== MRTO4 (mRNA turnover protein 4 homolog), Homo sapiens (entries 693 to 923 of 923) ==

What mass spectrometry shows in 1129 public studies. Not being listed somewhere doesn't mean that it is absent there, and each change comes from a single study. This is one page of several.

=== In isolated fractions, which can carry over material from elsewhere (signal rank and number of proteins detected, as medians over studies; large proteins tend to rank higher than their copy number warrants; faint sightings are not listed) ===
- kidney organoids, extracellular matrix  no. 880 of 3500 (1 study)
- BLaER1 cells, chromatin  no. 1000 of 4800 (1 study)
- iPSC-derived cardiac fibroblast matrix, decellularized extracellular matrix  no. 1200 of 5700 (1 study)
- PC-3 cells, membranes  no. 1000 of 4600 (1 study)
- HEK293F cells, cytosol  no. 850 of 2900 (1 study)
- LS1034 cells, culture medium  no. 1200 of 5700 (1 study)
- HEK293F cells, nucleus  no. 1200 of 5100 (1 study)
- HEK293 cells, soluble fraction  no. 1100 of 4200 (1 study)
- fibroblasts, nucleus (Homo sapiens with Murine respirovirus)  no. 1400 of 6600 (1 study)
- fibroblasts, nucleus  no. 1400 of 6600 (1 study)
- SW480 cells, culture medium  no. 1300 of 5100 (1 study)
- lung cancer cell lines, culture medium  no. 1200 of 4100 (1 study)
- colorectal cancer cell lines, culture medium  no. 1200 of 4100 (1 study)
- pancreatic cancer cell lines, culture medium  no. 1200 of 4100 (1 study)
- IMR-90 cells, soluble fraction  no. 2000 of 7100 (1 study)
- engineered vascular tissue, ECM-enriched extract (guanidine)  no. 2200 of 7800 (1 study)

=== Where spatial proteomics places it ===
- nucleus  U2OS cells, NCI-H1568 cells, NCI-H1975 cells, NCI-H2009 cells, NCI-H727 cells, HEK293 cells, THP-1 cells, iNeurons, CFBE41o- cells

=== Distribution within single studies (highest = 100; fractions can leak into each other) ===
- CAL-51 cells 100, SUM149PT cells 86, HCC38 cells 81, MCF7 cells 74, down to HCC1419 cells 51
- RKO cells 100, HT-29 cells 68, induced pluripotent stem cells 47
- UT-7 cells 100, U-937 cells 95, HEL92.1.7 cells 93, PLB-985 cells 93, down to ML-2 cells 33
- SU.86.86 cells 100, KYSE-270 cells 93, TT cells 44, COR-L24 cells 18
- 2102Ep cells 100, embryonic stem cells 79, foreskin fibroblasts 23
- induced pluripotent stem cells 100, iPSC-derived endothelial cells 34, HUVEC 29
- HCT116 cells 100, HEK293T cells 75, U2OS cells 74, RPE1 cells 55
- HLF cells 100, HLE cells 99, HuH-6 cells 91, PLC/PRF/5 cells 81, down to SNU-387 cells 40
- AsPC-1 cells 100, SW1990 cells 62, PANC-1 cells 51, HPAC cells 50, down to MIA PaCa-2 cells 26
- HLF cells 100, HLE cells 100, Huh-6 cells 91, PLC/PRF/5 cells 82, down to SNU-387 cells 40
- NCI-H23 cells culture medium 100, NCI-H1437 cells culture medium 52, NCI-H1975 cells culture medium 38
- GIN28 cells 100, astrocytes 62, GIN8 cells 51, GIN31 cells 48
- GIN28 cells membranes 100, astrocytes membranes 83, GIN31 cells membranes 42, GIN8 cells membranes 35
- JHOC-5 cells 100, ES-2 cells 93, IGROV1 cells 84, A2780 cells 72, down to KURAMOCHI cells 39
- fractions of neural stem cells: nucleus 100, whole 35, cytosol 30
- K562 cells 100, MOLM-16 cells 64, NOMO-1 cells 25
- fractions of HEK293T cells: microsomes 100, whole 33, REEP5-positive ER membrane vesicles 32
- fractions of HEK293T cells: microsomes 100, SEC61b-positive ER membrane vesicles 65, whole 41
- fractions of MDA-MB-231 cells: small extracellular vesicles 100, large extracellular vesicles 47, blebbisomes 32, motile vesicles 14

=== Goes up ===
- human A375 melanoma cells; CR-1-31-B (10 nM, 36 h) vs DMSO: 1.5× (n=4)
- primary B cells isolated from human peripheral blood and cultured; EBV infection (2 days) vs uninfected: 1.7× (n=3)
- primary B cells isolated from human peripheral blood and cultured; EBV infection (4 days) vs uninfected: 1.8× (n=3)
- primary B cells isolated from human peripheral blood and cultured; EBV infection (7 days) vs uninfected: 1.5× (n=3)
- primary chronic lymphocytic leukemia B cells from peripheral blood of patients, cultured ex vivo; 48 h after BCR stimulation vs before stimulation: 1.7× (n=6)
- extracellular vesicles isolated from the interstitium of human colon tissue; colon tumour vs non-tumour mucosa: 2.4× (n=10)
- colon tissue from colorectal cancer patients; colorectal cancer tumor vs adjacent normal tissue: 2.3× (n=45)
- human HEK293T cells; MG132 vs DMSO in cysteine-free medium: 2.3× (n=4)
- human HEK293T cells; MLN4924 vs DMSO in cysteine-free medium: 1.5× (n=4)
- human Hep3B hepatoma cells with endogenous PNPLA3 (HiBiT-tagged); PNPLA3-I148M vs wild-type PNPLA3: 1.3× (n=8)
- human HFF-1 foreskin fibroblasts; HCMV infection (72 h) vs mock, in wild-type cells: 1.5× (n=4)
- human HMC3 microglial cells; narciclasine (24 h) vs DMSO: 1.8× (n=3)
- polysomes isolated from human Huh7 cells; poliovirus (3 h) vs mock: 2.1× (n=3)
- day-12 induced neurons derived from human H9 embryonic stem cells; ATG12 knockout vs wild type: 4.3× (n=3)
- human induced pluripotent stem cells 201B7 vs human dermal fibroblasts HDF1388 in culture; iPSC 201B7 vs parental dermal fibroblasts: 3.8× (n=3)
- small extracellular vesicles from the supernatant of human iPSC-derived astrocytes; JC polyomavirus infection (day 14) vs mock infection: quantified only in JCPyV D14 (n=4)
- small extracellular vesicles from the supernatant of human iPSC-derived astrocytes; JC polyomavirus infection (day 28) vs mock infection: quantified only in JCPyV D28 (n=4)
- liver tissue from patients with hepatocellular carcinoma; hepatocellular carcinoma tumor vs adjacent non-tumor tissue: 2.7× (n=124)
- liver tissue of hepatocellular carcinoma patients; hepatocellular carcinoma tumor vs matched adjacent non-tumor tissue: 1.8× (n=8)
- formalin-fixed paraffin-embedded liver tissue from patients with hepatocellular carcinoma; lymphocyte-rich hepatocellular carcinoma vs adjacent normal tissue: 3.1× (n=13)
- immune cell-depleted cell pellets (tumor, hepatocyte and stromal cells) from liver tissue of patients with hepatocellular carcinoma; hepatocellular carcinoma tumor vs adjacent non-tumorous liver: 2.2× (n=29)
- lung tissue of non-small cell lung cancer patients; lung tumor vs normal tumor-adjacent tissue: 1.7× (n=25)
- early-stage non-small cell lung cancer tumours; large cell neuroendocrine carcinoma vs adenocarcinoma: 1.4× (n=10)
- human LX2 hepatic stellate cells; TGFb vs serum-free medium alone: 1.7× (n=3)
- neurons differentiated from human pluripotent stem cells; fragile X syndrome vs control: 1.5× (n=4)
- laser-microdissected cells from formalin-fixed prostate tissue of a patient with signet ring cell carcinoma; signet ring carcinoma cells vs non-cancerous epithelial cells: 1.8× (n=3)
- human induced pluripotent stem cell-derived retinal pigment epithelium monolayers; 12 h after enzymatic dissociation vs undissociated monolayer: 1.7× (n=3)
- human induced pluripotent stem cell-derived retinal pigment epithelium monolayers; 48 h after enzymatic dissociation vs undissociated monolayer: 1.8× (n=3)
- human SKBR3 cells; 10-fold excess cysteine vs complete medium (24 h): 1.7× (n=3)
- sonicate fluid from arthroplasty components removed at revision surgery from people; periprosthetic joint infection vs non-infectious arthroplasty failure: 3× (n=24)
- chromatin fraction of human U2OS cells; H2O2 (60 min) vs untreated: 1.6× (n=4)
- human UM-Chor1 chordoma cells expressing Cas9; TBXT-inhibiting DARPin D4 vs control DARPin E3_5, both with IGFBP3 knockout: 1.6× (n=3)

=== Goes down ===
- human 1BR3-hTERT immortalized fibroblasts; 6 Gy irradiation (48 h) vs untreated, in PBRM1 knockout cells: 1.5× (n=2)
- human 22Rv1 prostate cancer cells vs human RWPE-1 benign prostate epithelial cells; 22Rv1 prostate cancer cells vs benign RWPE-1 cells, both in MEM: 1.7× (n=3)
- human A431 epidermoid carcinoma cells; gefitinib (48 h) vs untreated, both with control siRNA: 1.4× (n=3)
- human A549 lung adenocarcinoma cells expressing ACE2 and H2B-mRFP, infected with SARS-CoV-2; MDM2 knockout vs non-targeting control, both infected with SARS-CoV-2: 1.8× (n=4)
- human A549 lung adenocarcinoma cells pre-treated with interferon alpha; RTCB knockout vs non-targeting control, both pre-treated with interferon alpha: 1.7× (n=4)
- human ASC/TERT1 adipose-derived mesenchymal stem cells carrying an empty vector; osteogenic induction for 14 days vs growth medium (day 0), mock control cells: 1.6× (n=3)
- human ASC/TERT1 adipose-derived mesenchymal stem cells carrying a control shRNA vector; osteogenic induction for 14 days vs growth medium (day 0), control shRNA cells: 1.5× (n=3)
- chronically stimulated human primary CD8+ T cells expanded in culture; TWS119 (7 µmol/L) vs DMSO: 2.4× (n=3)
- human cerebral organoids derived from stem cells; day 25 vs day 0 of differentiation: 1.4× (n=4)
- human cerebral organoids derived from stem cells; day 43 vs day 0 of differentiation: 1.7× (n=4)
- human cerebral organoids derived from stem cells; day 70 vs day 0 of differentiation: 2.3× (n=4)
- human cerebral organoids derived from stem cells; day 120 vs day 0 of differentiation: 2.5× (n=4)
- 10-week cortical organoids differentiated from human induced pluripotent stem cells vs human induced pluripotent stem cells (UCLiOO017-A-1 line); cortical organoids (IDMA medium) vs undifferentiated iPSCs: 7.3× (n=3)
- 10-week cortical organoids differentiated from human induced pluripotent stem cells vs human induced pluripotent stem cells (UCLiOO017-A-1 line); cortical organoids (BrainPhys medium) vs undifferentiated iPSCs: 8.5× (n=3)
- cultured human cells; STM METTL3 inhibitor vs DMSO: 1.7× (n=4)
- human neural stem cells differentiated in culture for 14 days vs human neural stem cells in culture; 14 days of differentiation (PBS) vs undifferentiated: 2× (n=3)
- human neocortex-derived neuroepithelial stem cell cultures; 30 days of differentiation vs undifferentiated stem cells: 2.9× (n=3)
- human neocortex-derived neuroepithelial stem cell cultures; 60 days of differentiation vs undifferentiated stem cells: 2.7× (n=3)
- human neocortex-derived neuroepithelial stem cell cultures; 90 days of differentiation vs undifferentiated stem cells: 4.3× (n=3)
- human neocortex-derived neuroepithelial stem cell cultures; 120 days of differentiation vs undifferentiated stem cells: 3.1× (n=2)
- embryoid bodies differentiated from human HS980 embryonic stem cells vs human HS980 embryonic stem cells; embryoid body differentiation vs undifferentiated stem cells: 1.4× (n=3)
- human HCCLM3 hepatocellular carcinoma cells; TGFB1 (10 ng/mL, 48 h) vs untreated: 1.5× (n=3)
- human HEK293T cells; chronic heat stress 39 °C for 4 days vs 37 °C, wild type: 1.8× (n=3)
- human HEK293T cells; chronic heat stress 39 °C for 4 days vs 37 °C, Hsp90α knockout: 2.1× (n=3)
- human HEK293T cells; chronic heat stress 39 °C for 4 days vs 37 °C, Hsp90β knockout: 2.2× (n=3)
- human HL-60 clone 15 cells; sodium butyrate (0.5 mM, 5 days) vs undifferentiated: 1.5× (n=4)
- human HL-60 clone 15 cells; sodium butyrate plus IL-5 (5 days) vs undifferentiated: 1.6× (n=4)
- human HT-1080 fibrosarcoma cells; miR-940 overexpression vs control pre-miR transfection: 1.5× (n=4)
- human HT-29 colorectal adenocarcinoma cells; 50 µM mitragynine (24 h) vs DMSO vehicle: 1.7× (n=5)
- human hTERT RPE-1 retinal pigment epithelial cells; ionizing radiation-induced senescence vs proliferating cells: 2.3× (n=4)
- human imBMEP-A immortalized bone marrow erythroid progenitor cells; day 7 vs day 0 of differentiation: 3.8× (n=8)
- proliferative early-passage human IMR90 lung fibroblasts; serum starvation (0.01% FBS, 1 day) vs complete medium: 1.6× (n=3)
- induced hepatocytes differentiated from human iPSCs in culture vs human induced pluripotent stem cells; induced hepatocytes vs iPSCs, both control: 1.7× (n=5)
- human hiPSC-derived Ngn2-induced neurons vs human hiPSCs; Ngn2-induced neurons (18 days) vs hiPSCs: 3.3× (n=2)
- human iPSC-derived NGN2-induced glutamatergic neurons; differentiation time point 10 vs time point 1: 2.8× (n=2)
- H9 human embryonic stem cells differentiating into induced neurons by NGN2 induction; day 6 vs day 0 of neuronal differentiation: 1.5× (n=2)
- H9 human embryonic stem cells differentiating into induced neurons by NGN2 induction; day 8 vs day 0 of neuronal differentiation: 1.6× (n=2)
- H9 human embryonic stem cells differentiating into induced neurons by NGN2 induction; day 10 vs day 0 of neuronal differentiation: 1.7× (n=2)
- H9 human embryonic stem cells differentiating into induced neurons by NGN2 induction; day 12 vs day 0 of neuronal differentiation: 1.6× (n=2)
- human iPSC-derived cells carrying doxycycline-inducible NGN2, cultured feeder-free; day 7 of neuronal induction vs undifferentiated iPSCs: 2.9× (n=3)
- human iPSC-derived cells carrying doxycycline-inducible NGN2, cultured feeder-free; day 14 of neuronal induction vs undifferentiated iPSCs: 3.1× (n=3)
- human iPSC-derived cardiomyocytes; day 60 vs day 5 of maturation, wild type: 5.3× (n=3)
- human iPSC-derived cardiomyocytes; day 60 vs day 5 of maturation, cTnC D65A mutant: 2.2× (n=3)
- human iPSC-derived endothelial cells vs human induced pluripotent stem cells; iPSC-derived endothelial cells (day 21) vs undifferentiated iPSCs: 2.8× (n=3)
- human induced pluripotent stem cells differentiated into keratinocytes in culture; day 17 of differentiation vs day 0: 2.4× (n=5)
- human KOLF2.1J iPSCs differentiated into neurons in culture; day 10 of neuronal differentiation vs undifferentiated iPSCs: 1.9× (n=5)
- human KOLF2.1J iPSCs differentiated into neurons in culture; day 14 of neuronal differentiation vs undifferentiated iPSCs: 2.4× (n=5)
- human KOLF2.1J iPSCs differentiated into neurons in culture; day 21 of neuronal differentiation vs undifferentiated iPSCs: 2.7× (n=5)
- human KOLF2.1J iPSCs differentiated into neurons in culture; day 28 of neuronal differentiation vs undifferentiated iPSCs: 3.8× (n=5)
- human Ff-I01 iPSCs differentiated into hepatocyte-like cells in 2D culture; day 9 of differentiation vs day 0 iPSCs: 1.4× (n=3)
- human Ff-I01 iPSCs differentiated into hepatocyte-like cells in 2D culture; day 11 of differentiation vs day 0 iPSCs: 1.6× (n=3)
- human Ff-I01 iPSCs differentiated into hepatocyte-like cells in 2D culture; day 13 of differentiation vs day 0 iPSCs: 1.7× (n=3)
- human Ff-I01 iPSCs differentiated into hepatocyte-like cells in 2D culture; day 17 of differentiation vs day 0 iPSCs: 1.7× (n=2)
- human Ff-I01 iPSCs differentiated into hepatocyte-like cells in 2D culture; day 21 of differentiation vs day 0 iPSCs: 1.9× (n=3)
- human jejunal enteroids derived from adult stem cells; apical-out suspension culture vs Matrigel culture, both in differentiation medium for 6 days: 2.5× (n=4)
- human K562 cells with SNORD127 gene inactivated; PMA vs untreated, in SNORD127-inactivated cells: 1.9× (n=3)
- human K562 cells with SNORD91A gene inactivated; PMA vs untreated, in SNORD91A-inactivated cells: 1.6× (n=4)
- immortalized human KM155C25 skeletal muscle satellite cells; differentiation day 4 (96 h) vs proliferating myoblasts (day -1): 1.3× (n=3)
- human LNCaP prostate cancer cells vs human RWPE-1 benign prostate epithelial cells; LNCaP prostate cancer cells vs benign RWPE-1 cells, both in MEM: 1.9× (n=3)
- human LUHMES cells differentiated towards neurons in culture; day 15 of differentiation vs day 0, wild type: 4.9× (n=3)
- human MCF-7 breast cancer cells FACS-sorted from 3D spheroids; co-culture with neural progenitor cells vs spheroids alone: 1.6× (n=4)
- human MDA-MB-231 breast cancer cells; palbociclib (7 days) vs DMSO, in serum-containing medium: 2.1× (n=2)
- human MDA-MB-231 breast cancer cells; palbociclib (7 days) vs DMSO, serum-free medium for the last 24 h: 1.7× (n=3)
- 3D neural stem cell spheroids derived from human SBAD2 iPSCs by neural induction vs human SBAD2 induced pluripotent stem cells; day 21 neural stem cells vs day 0 iPSCs: 2.3× (n=5)
- human high-grade serous ovarian cancer cells; MEK inhibitor (72 h) vs DMSO: 1.5× (n=3)
- human PANC-1 pancreatic cancer cells; RMC-7977 (168 h) vs DMSO: 1.7× (n=3)
- human PaTu-8902 pancreatic cancer cells; 5 uM brequinar (24 h) vs DMSO: 1.4× (n=3)
- human PaTu-8902 pancreatic cancer cells; 500 nM brequinar (7 days) vs DMSO: 1.4× (n=3)
- human PaTu-8902 pancreatic cancer cells; 5 uM brequinar (7 days) vs DMSO: 1.6× (n=3)
- human PC3 prostate cancer cells vs human RWPE-1 benign prostate epithelial cells; PC3 prostate cancer cells vs benign RWPE-1 cells, both in MEM: 2.1× (n=3)
- human ReNcell neural stem cells differentiated into neurons; day 3 vs day 0 of neuronal induction, 2D culture: 2.5× (n=2)
- human ReNcell neural stem cells differentiated into neurons; day 8 vs day 0 of neuronal induction, 2D culture: 3.2× (n=2)
- human ReNcell neural stem cells differentiated into neurons; day 18 vs day 0 of neuronal induction, 2D culture: 2.4× (n=2)
- human ReNcell neural stem cells differentiated into neurons; day 3 vs day 0 of neuronal induction, 3D culture: 2× (n=2); this study has 2 more such comparisons
- human RPE1 cells arrested in G1 with palbociclib; palbociclib 6 days vs 2 days: 1.4× (n=3)
- human SEM B-cell acute lymphoblastic leukemia cells carrying an auxin-inducible degron on CTCF; CTCF degradation by IAA (48 h) vs untreated: 1.3× (n=3)
- in vitro differentiated human SGBS adipocytes; 10 µM TBBPA vs DMSO (4 days): 1.5× (n=4)
- human SH-SY5Y neuroblastoma cells; differentiated vs undifferentiated, wild type: 1.8× (n=3)
- human SH-SY5Y neuroblastoma cells; FT671 vs DMSO, undifferentiated: 1.8× (n=3)
- human SH-SY5Y neuroblastoma cells; retinoic acid in 10% FBS for 6 days vs undifferentiated: 2.3× (n=3)
- human SH-SY5Y neuroblastoma cells; retinoic acid then retinoic acid plus TPA in 10% FBS for 6 days vs undifferentiated: 2.1× (n=3)
- human SH-SY5Y neuroblastoma cells; retinoic acid in 3% FBS for 6 days vs undifferentiated: 1.9× (n=3)
- human SH-SY5Y neuroblastoma cells; retinoic acid then retinoic acid plus TPA in 3% FBS for 6 days vs undifferentiated: 1.6× (n=3)
- human SKOV3-IP1 ovarian cancer cells; 500 nM decitabine vs untreated: 1.9× (n=3)
- human SU-DHL-6 diffuse large B cell lymphoma cells; DOT1L inhibitor plus EZH2 inhibitor vs DMSO: 1.6× (n=4)
- human SW620 colorectal cancer cells; oxaliplatin vs untreated, both with OGT knockdown: 6.1× (n=3)
- human SW620 colorectal adenocarcinoma cells vs human SW480 colorectal adenocarcinoma cells; SW620 vs SW480 cells: 1.3× (n=3)
- formalin-fixed paraffin-embedded testis biopsies from men with azoospermia; Sertoli cell only syndrome vs obstructive azoospermia with normal spermatogenesis: 1.5× (n=9)
- PMA-differentiated human THP-1 macrophages vs human THP-1 cells; PMA-differentiated M0 macrophages vs undifferentiated THP-1 monocytes: 1.6× (n=3)
- human U1 promonocytic cells latently infected with HIV-1; DON plus prostratin vs untreated: 1.3× (n=3)
- human U937 promonocytic cells; DON vs untreated: 1.3× (n=3)
- human U937 promonocytic cells; DON plus prostratin vs untreated: 1.3× (n=3)
- human WI-38 fibroblast cells; aging vs control: 2×

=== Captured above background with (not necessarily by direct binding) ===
- anti-FLAG pull-downs from human 293 cells transfected with FLAG-AK2 vs anti-FLAG pull-downs from human 293 cells transfected with empty vector; FLAG-AK2 pull-down vs empty vector pull-down, both SDA crosslinked in cells: 2.7× (n=3)
- anti-p62 immunoprecipitates from human A549 cells vs IgG control immunoprecipitates from human A549 cells; p62 pull-down vs IgG control, untreated cells: 4.5× (n=4)
- co-immunoprecipitations from human A549-ACE2 cells; anti-SND1 pull-down vs IgG, uninfected cells: 3.4× (n=2)
- anti-FLAG pull-downs from human AC16 cardiomyocytes; FLAG-PLIN5(Δ461-463) pull-down vs FLAG-β-Gal pull-down: quantified only in PLIN5 Δ461-463 IP (n=3)
- GFP pull-downs from chromatin-enriched fractions of human cells; GFP-ELOF1 pull-down vs GFP alone, untreated: 11× (n=4)
- GFP pull-downs from chromatin-enriched fractions of human cells; GFP-ELOF1 pull-down vs GFP alone, after UV: 10× (n=4)
- GFP pull-downs from chromatin-enriched fractions of human cells; mutant GFP-ELOF1 pull-down vs GFP alone, untreated: 13× (n=4)
- GFP pull-downs from chromatin-enriched fractions of human cells; mutant GFP-ELOF1 pull-down vs GFP alone, after UV: 11× (n=4)
- Sid-bait resin pull-downs from human cultured cells; Sid bait pull-down vs resin without bait, monensin-treated cells: quantified only in monensin, Sid (n=3)
- streptavidin pull-downs from human cultured cells expressing BirA*-Flag fusions; PHB2-BirA*-Flag pull-down vs BirA*-Flag alone: 5.6× (n=3)
- tagged-bait pull-downs from human Flp-In T-REx 293 cells; ADAR1 p110 wild-type bait vs GFP control bait, no interferon: 96× (n=3)
- tagged-bait pull-downs from human Flp-In T-REx 293 cells; ADAR1 p150 wild-type bait vs GFP control bait, no interferon: 29× (n=2)
- tagged-bait pull-downs from human Flp-In T-REx 293 cells; ADAR1 p110 wild-type bait vs GFP control bait, interferon treated: 130× (n=3)
- tagged-bait pull-downs from human Flp-In T-REx 293 cells; ADAR1 p150 wild-type bait vs GFP control bait, interferon treated: 40× (n=3)
- anti-DDX5 immunoprecipitates from human HCT116 cells; DDX5 IP vs IgG IP, SINV-infected: quantified only in SINV DDX5 (n=3)
- anti-IGF2BP3 or control IgG immunoprecipitates from human HCT116 cells; anti-IGF2BP3 pull-down vs control IgG, DMSO vehicle: 39× (n=3)
- anti-IGF2BP3 or control IgG immunoprecipitates from human HCT116 cells; anti-IGF2BP3 pull-down vs control IgG, tunicamycin: 34× (n=3)
- anti-GFP pull-downs from human HEK293 cells expressing ZCCHC4-GFP vs anti-GFP pull-downs from human HEK293 cells expressing GFP; ZCCHC4-GFP pull-down vs GFP alone: 5.2× (n=6)
- StrepTactin pull-downs from human HEK293 Flp-In T-REx cells; wild-type FUBI-eS30-StHA pull-down vs HASt-GFP pull-down: quantified only in FUBI-eS30 WT (n=3)
- StrepTactin pull-downs from human HEK293 Flp-In T-REx cells; G73,74A FUBI-eS30-StHA pull-down vs HASt-GFP pull-down: quantified only in G73,74A mutant (n=3)
- StrepTactin pull-downs from human HEK293 Flp-In T-REx cells; G74V FUBI-eS30-StHA pull-down vs HASt-GFP pull-down: quantified only in G74V mutant (n=3)
- pull-downs with recombinant AMP-Rlig1 from lysates of human HEK293 Rlig1-knockout cells vs pull-downs with beads alone from lysates of human HEK293 Rlig1-knockout cells; AMP-Rlig1 pull-down vs bead control, unstressed cells: 12× (n=3)
- pull-downs with recombinant K57A-Rlig1 from lysates of human HEK293 Rlig1-knockout cells vs pull-downs with beads alone from lysates of human HEK293 Rlig1-knockout cells; K57A-Rlig1 pull-down vs bead control, unstressed cells: 4.6× (n=3)
- pull-downs with recombinant AMP-Rlig1 from lysates of human HEK293 Rlig1-knockout cells vs pull-downs with beads alone from lysates of human HEK293 Rlig1-knockout cells; AMP-Rlig1 pull-down vs bead control, menadione-treated cells: 19× (n=3)
- pull-downs with recombinant K57A-Rlig1 from lysates of human HEK293 Rlig1-knockout cells vs pull-downs with beads alone from lysates of human HEK293 Rlig1-knockout cells; K57A-Rlig1 pull-down vs bead control, menadione-treated cells: 5.5× (n=3)
- anti-GFP co-IPs from human HEK293T cells expressing eGFP-tagged proteins; wild-type eGFP-FUS co-IP vs FLAG-eGFP control co-IP: quantified only in WT FUS (n=3)
- anti-GFP co-IPs from human HEK293T cells expressing eGFP-tagged proteins; P525L eGFP-FUS co-IP vs FLAG-eGFP control co-IP: quantified only in P525L FUS (n=3)
- anti-FLAG pull-downs from human HEK293T cells; 3xFLAG-RRP1B pull-down vs empty FLAG vector, with non-targeting siRNA: 3.8× (n=3)
- Strep-Tactin pull-downs from human HEK293T cells; TTC30B wild type pull-down vs control-transfected cells: 2.2× (n=6)
- anti-FLAG pull-downs from human HEK293T cells transfected with N-terminal Strep-Flag-tagged constructs; CEP70 CC1-2 fragment pull-down vs RAF1 control pull-down: 5.2× (n=6)
- anti-FLAG pull-downs from human HEK293T cells; Flag-YTHDC1 pull-down vs empty vector pull-down: 4.5× (n=3)
- RIME pull-downs from human MCF-7 cells; TRIM24 pull-down vs IgG: 2.8× (n=4)
- His6-tagged bait pull-downs on m-IMAC columns from human MCF-7 cell lysate; His6-Max pull-down vs His6-GFP control pull-down: 3.6× (n=3, technical repeats)
- RIME pull-downs from human OCI-Ly7 lymphoma cells; anti-BCOR pull-down vs rabbit IgG, DMSO-treated cells: 2.1× (n=4)
- StcE E447D mucin pull-downs from human SK-BR-3 breast cancer cell lysate vs human SK-BR-3 breast cancer cell lysate; StcE E447D pull-down vs unenriched lysate: 30× (n=3)
- Ni-NTA pull-downs of RNF4-TULIP2 constructs from human U2OS cells; RNF4-TULIP2 pull-down vs RNF4-TULIP2-ΔGG pull-down: quantified only in RNF4-TULIP2 (n=2)
- anti-ARID1A co-immunoprecipitations from human UROtsa urothelial cells; ARID1A antibody pull-down vs IgG control: 6.9× (n=3)

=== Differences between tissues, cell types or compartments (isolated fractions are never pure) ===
- Homo sapiens; embryonal carcinoma cells vs foreskin fibroblasts: 4.6× higher (n=3)
- archival FFPE triple-negative breast cancer tissue, laser-microdissected cellular neighborhoods; immune-enriched vs tumor-enriched cellular neighborhood: 2× lower (n=4)
- cortical brain tissue of healthy adult humans; isolated cerebral vessels vs bulk cortical tissue: 2.6× higher (n=4)
- Homo sapiens cultured cells; nucleus vs cytoplasm in mock-infected cells: 6× higher (n=4)
- Homo sapiens; embryonic stem cells vs foreskin fibroblasts: 3.5× higher (n=3)
- laser-microdissected epithelial cells from human fallopian tube lesions and high-grade serous carcinoma; FOXJ1-positive vs FOXJ1-negative epithelium: 1.7× lower (n=25)
- Homo sapiens; fibroblasts vs iPSCs: 1.3× lower (n=3)
- Homo sapiens; foreskin fibroblasts vs H9 embryonic stem cells: 1.4× lower (n=3)
- Homo sapiens; foreskin fibroblasts vs HS980 embryonic stem cells: 1.5× lower (n=3)
- Homo sapiens foreskin fibroblasts; nuclear vs cytoplasmic fraction, mock-infected: 19× higher (n=3)
- Homo sapiens HEK293F cells; nuclear fraction vs cytoplasmic fraction: 3.5× higher (n=4)
- human HEK293T cells expressing cleavable epitope-tagged REEP5; microsomes vs cell lysate: 2.8× higher (n=3)
- human HEK293T cells expressing cleavable epitope-tagged SEC61b; microsomes vs cell lysate: 2.4× higher (n=3)
- Homo sapiens; HLE cells vs PH5CH hepatocytes: 1.6× higher (n=3)
- Homo sapiens; HT-29 cells vs iPSCs: 1.5× higher (n=3)
- Homo sapiens; HUVECs vs iPSCs: 2.8× lower (n=3)
- Homo sapiens; hiPS cells vs HEK293 cells, both carrying inducible KRAB-dCas9: 1.7× lower (n=3)
- Homo sapiens iPSC-derived cortical neurons; neurites vs somata, wild-type ZNF804A: 2.9× lower (n=5)
- Homo sapiens; KURAMOCHI vs OVSAHO cells: 1.6× lower (n=6)
- Homo sapiens; KURAMOCHI vs CAOV3 cells: 1.6× lower (n=6)
- sorted cells of the IDH1-mutant astrocytoma-derived line LGG275 after growth factor withdrawal; CD44-negative GLAST-negative oligodendrocyte-like cells vs CD44-positive GLAST-positive astrocyte-like cells: 1.6× higher (n=3)
- Homo sapiens; liver sinusoidal endothelial cells vs hepatocytes: 3× higher (n=3)
- Homo sapiens; low-density vs normal-density neutrophils, both from G-CSF-treated donors: 2.7× higher (n=6)
- extracellular vesicles from human MDA-MB-231 breast cancer cells; MoVes vs small EVs: 6.6× lower (n=3)
- human neural stem cells; nucleus vs whole cell input: 2.8× higher (n=4)
- human neural stem cells; nucleus vs cytosol: 3.3× higher (n=4)
- Homo sapiens; hSYN1::dTomato+ neurons vs SOX2::EGFP+ progenitors at day 40: 1.6× lower (n=3)
- Homo sapiens; hSYN1::dTomato+ neurons vs SOX2::EGFP+ progenitors at day 60: 1.4× lower (n=3)
- Homo sapiens; islets vs exocrine tissue, non-pregnant: 1.5× lower (n=6)
- Homo sapiens; PC3 vs 22RV1 cells, both vehicle controls in full medium: 2× higher (n=2)
- Homo sapiens; RKO cells vs iPSCs: 2.1× higher (n=3)
- human SW480 colorectal cancer cells; small extracellular vesicles vs cell lysate: quantified only in SW480 lysate (n=3)
- human SW620 colorectal cancer cells; small membrane-bound remnants vs cell lysate: quantified only in SW620 lysate (n=3)